Caenorhabditis elegans ego-1 – RNA-directed RNA polymerase

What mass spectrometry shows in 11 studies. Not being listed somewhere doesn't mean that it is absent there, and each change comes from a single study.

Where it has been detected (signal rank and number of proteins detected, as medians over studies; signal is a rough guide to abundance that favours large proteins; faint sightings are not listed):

- gonad [#380 of 2500 (1 study)]
- whole body [#810 of 5100 (3 studies, 700 to 3300)]
- young adult [#2000 of 5400 (1 study)]
- whole animal [#2100 of 5500 (2 studies, 1900 to 2400)]
- whole organism [#2800 of 4000 (2 studies, 2400 to 3100)]

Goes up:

- tif-1A RNAi vs control RNAi at adult day 12, in whole adult Caenorhabditis elegans worms fed E. coli HT115: 1.6× (n=5)

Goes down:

- day 6 vs day 0, wild type, in insoluble protein aggregates from Caenorhabditis elegans: 1.6× (n=3)

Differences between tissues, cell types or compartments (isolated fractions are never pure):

- gonad vs intestine, tissue pooled from five worms, in Caenorhabditis elegans: quantified only in gonad, 5 worms (n=4)